## Cytochrome P450, family 4, subfamily f, polypeptide 40 (Cyp4f40), Mus musculus

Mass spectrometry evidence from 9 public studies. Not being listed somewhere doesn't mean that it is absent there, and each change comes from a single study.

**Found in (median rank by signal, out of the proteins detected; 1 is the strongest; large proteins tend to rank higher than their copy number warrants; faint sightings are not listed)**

* small intestine epithelium — no. 910 of 4900 (1 study)
* ileum — no. 1200 of 6100 (1 study)
* intestinal epithelial cells — no. 1800 of 7300 (1 study)
* small intestine — no. 1900 of 5200 (1 study)
* proximal colon — no. 2100 of 5900 (1 study)
* distal colon — no. 2300 of 6000 (1 study)
* large intestine — no. 2700 of 7300 (1 study)
* intestine — no. 3700 of 8000 (1 study)
* colon — no. 4000 of 7500 (1 study)

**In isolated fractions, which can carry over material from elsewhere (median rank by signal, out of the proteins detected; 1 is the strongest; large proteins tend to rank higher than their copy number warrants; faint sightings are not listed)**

* intestine, integral membranes — no. 560 of 1900 (1 study)

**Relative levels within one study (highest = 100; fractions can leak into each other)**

* small intestine 100, large intestine 66

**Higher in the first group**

* intestinal epithelial cells isolated from the colon of mice; wild-type Citrobacter rodentium infection vs uninfected: 1.5-fold (n=2)

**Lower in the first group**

* medium conditioned for 24 h by gonadal white adipose tissue adipocytes from high-fat-diet-fed mice; medium from Atg7 knockout adipocytes vs medium from wild type adipocytes, both on high-fat diet: 4.1-fold (n=4)